## Rattus norvegicus Apoa5 – Apolipoprotein A-V

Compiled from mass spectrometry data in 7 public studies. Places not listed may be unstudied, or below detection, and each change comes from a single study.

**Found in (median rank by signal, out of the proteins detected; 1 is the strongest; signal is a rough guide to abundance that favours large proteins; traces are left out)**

- liver; no. 2400 of 4100 (5 studies, 2100 to 3200)

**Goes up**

- lung tissue of rats; 3 h after oleic acid vs before treatment: 11x (n=3)
- lung tissue of rats; 6 h after oleic acid vs before treatment: 7.8x (n=3)

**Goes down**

- precision-cut liver slices from adult Wistar rats cultured ex vivo; collagenase (24 h) vs untreated: 2.8x (n=3)